Adenylosuccinate synthetase, chloroplastic (PURA) in Arabidopsis thaliana

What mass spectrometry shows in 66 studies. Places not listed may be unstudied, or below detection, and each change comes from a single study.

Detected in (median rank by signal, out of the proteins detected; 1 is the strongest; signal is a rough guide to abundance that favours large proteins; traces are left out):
• cell suspension culture | #260 of 4800 (1 study)
• leaf epidermis | #310 of 3700 (1 study)
• whole plant | #380 of 4600 (5 studies, 210 to 900)
• leaf epidermis (Arabidopsis thaliana with Fusarium graminearum) | #340 of 3600 (1 study)
• seedling | #460 of 3900 (20 studies, middle half 370 to 640)
• shoot | #480 of 4100 (6 studies, 180 to 2100)
• cultured cells | #450 of 3500 (3 studies, 260 to 470)
• rosette | #540 of 3100 (4 studies, 290 to 810)
• leaf | #490 of 2300 (16 studies, middle half 380 to 620)
• root | #770 of 4800 (7 studies, 270 to 1400)
• seedling (Arabidopsis thaliana with Actinacidiphila cocklensis) | #610 of 2400 (1 study)
• mature pollen | #840 of 3700 (1 study)
• seedling (Arabidopsis thaliana with Actinacidiphila bryophytorum) | #730 of 2400 (1 study)
• leaf trichomes | #520 of 940 (1 study)
• seed | #1100 of 4600 (2 studies, 720 to 1600)
• embryo | #860 of 1900 (1 study)
• dry seed | #1600 of 2800 (1 study)

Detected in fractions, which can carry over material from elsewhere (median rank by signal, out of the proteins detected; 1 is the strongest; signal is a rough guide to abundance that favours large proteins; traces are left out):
• leaf, ammonium sulfate fraction | #47 of 1300 (1 study)
• cell suspension culture, soluble fraction | #170 of 6000 (1 study)
• leaf, chloroplasts | #180 of 1400 (1 study)
• leaf, apoplastic fluid | #220 of 1300 (1 study)
• cotyledon, soluble fraction | #290 of 1800 (1 study)
• leaf apoplast, apoplastic fluid | #340 of 1800 (1 study)
• leaf apoplast, apoplastic fluid (Arabidopsis thaliana with Albugo laibachii) | #380 of 2000 (1 study)
• seed, polysomes | #760 of 5300 (1 study)
• leaf apoplast, apoplastic fluid (Arabidopsis thaliana with Albugo candida) | #520 of 2000 (1 study)
• seed, monosomes | #1100 of 6300 (1 study)

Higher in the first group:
• simultaneous copper and iron deficiency vs control — rosette leaves of hydroponically grown Arabidopsis thaliana Col-0 plants — 1.7-fold (n=4)
• 48 h vs 26 h after imbibition — seeds of Arabidopsis thaliana Col-0 — 1.7-fold (n=3)
• 72 h white light vs 0 h (etiolated) — whole seedlings of Arabidopsis thaliana Col-0 grown 3 days in the dark — 1.6-fold (n=3)
• 96 h white light vs 0 h (etiolated) — whole seedlings of Arabidopsis thaliana Col-0 grown 3 days in the dark — 1.7-fold (n=3)
• carbon starvation vs control with carbon — Arabidopsis thaliana Col-0 plants — 1.5-fold (n=4)

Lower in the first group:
• phosphate vs phosphate-starved — Arabidopsis thaliana suspension cell cultures — 1.6-fold (n=4)